**UBE2V2, Ubiquitin conjugating enzyme E2 V2 in Macaca fascicularis**

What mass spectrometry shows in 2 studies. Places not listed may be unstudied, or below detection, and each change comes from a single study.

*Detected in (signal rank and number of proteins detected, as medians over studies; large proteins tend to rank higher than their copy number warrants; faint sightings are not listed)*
* spinal cord; rank 610 of 5200 (1 study)
* cerebral cortex; rank 700 of 5300 (1 study)

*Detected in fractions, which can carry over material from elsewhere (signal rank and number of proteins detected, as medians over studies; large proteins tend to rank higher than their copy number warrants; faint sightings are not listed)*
* cerebral cortex, synaptosomes; rank 270 of 7900 (1 study)